== NEET, CDGSH iron-sulfur domain-containing protein NEET, Arabidopsis thaliana ==

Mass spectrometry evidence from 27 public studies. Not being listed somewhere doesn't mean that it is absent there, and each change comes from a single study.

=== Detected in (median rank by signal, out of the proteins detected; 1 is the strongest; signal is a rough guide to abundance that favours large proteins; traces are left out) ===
- leaf: #670 of 2500 (9 studies, middle half 640 to 1200)
- whole plant: #1800 of 4900 (3 studies, 1700 to 3100)
- seedling: #1800 of 4900 (10 studies, middle half 1200 to 2600)
- rosette: #2300 of 4600 (2 studies, 1700 to 2800)
- leaf epidermis (Arabidopsis thaliana with Fusarium graminearum): #2200 of 3600 (1 study)

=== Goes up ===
- cold acclimation vs non-acclimated [apoplastic cell wall-associated proteins extracted with CaCl2 from rosettes of Arabidopsis thaliana accession Col-0]: 8.1x (n=4)
- 12 h white light vs 0 h (etiolated) [whole seedlings of Arabidopsis thaliana Col-0 grown 3 days in the dark]: 2.3x (n=3)
- 24 h white light vs 0 h (etiolated) [whole seedlings of Arabidopsis thaliana Col-0 grown 3 days in the dark]: 7x (n=3)
- 48 h white light vs 0 h (etiolated) [whole seedlings of Arabidopsis thaliana Col-0 grown 3 days in the dark]: 11x (n=3)
- 72 h white light vs 0 h (etiolated) [whole seedlings of Arabidopsis thaliana Col-0 grown 3 days in the dark]: 15x (n=3)
- 96 h white light vs 0 h (etiolated) [whole seedlings of Arabidopsis thaliana Col-0 grown 3 days in the dark]: 14x (n=3)

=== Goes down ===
- combined high light and chilling stress (72 h) vs control conditions, in Col-0 [rosette leaves of Arabidopsis thaliana Col-0 plants]: 1.6x (n=3)
- pNHP1 line vs wild type [leaves of 28-day-old Arabidopsis thaliana plants]: 1.6x (n=3)
- pNHP2 line vs wild type [leaves of 28-day-old Arabidopsis thaliana plants]: 1.6x (n=3)
- 8 h high light vs normal light, in deg1 mutant [leaves of 5-week-old Arabidopsis thaliana Col-0 plants]: 1.8x (n=4)
- gun1-101 clpc1 double mutant (20 days) vs wild type (11 days) [seedlings of Arabidopsis thaliana Col-0]: 8.5x (n=3)
- 150 mM NaCl for 2 days vs untreated, in Col-0 [seedlings of Arabidopsis thaliana Col-0]: 2.4x (n=3)
- lincomycin vs untreated, in Col-0 [6-day-old Arabidopsis thaliana Col-0 seedlings]: quantified only in Col-0 control (n=3)
- carbon starvation vs control with carbon [Arabidopsis thaliana Col-0 plants]: 3.6x (n=4)
- nitrogen starvation vs control with nitrogen [Arabidopsis thaliana Col-0 plants]: 4.3x (n=4)
- carbon starvation vs control with carbon, in atg5 knockout [Arabidopsis thaliana plants]: 2.3x (n=4)
- nitrogen starvation vs control with nitrogen, in atg5 knockout [Arabidopsis thaliana plants]: 11x (n=4); this study has 3 more such comparisons